# Oryza sativa ABCB25, ABC transporter B family member 25

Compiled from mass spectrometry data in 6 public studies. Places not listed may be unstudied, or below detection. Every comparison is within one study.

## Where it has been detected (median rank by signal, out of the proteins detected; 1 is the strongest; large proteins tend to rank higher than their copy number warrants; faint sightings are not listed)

leaf (Oryza sativa with Magnaporthe oryzae); rank 870 of 2300 (1 study)
leaf; rank 1600 of 6800 (6 studies, 870 to 5400)
seed; rank 3700 of 6000 (1 study)

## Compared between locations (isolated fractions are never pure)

Oryza sativa; seed vs leaf: 4.6x lower (n=3)